## COX20 (COX20 cytochrome C oxidase assembly factor) in Danio rerio

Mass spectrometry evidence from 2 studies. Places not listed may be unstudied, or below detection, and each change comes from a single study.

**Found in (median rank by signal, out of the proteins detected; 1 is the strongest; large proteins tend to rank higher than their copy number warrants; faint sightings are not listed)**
  ventricle  #2600 of 5000 (1 study)
  larval trunk  #2900 of 5700 (1 study)
  atrium  #2900 of 5300 (1 study)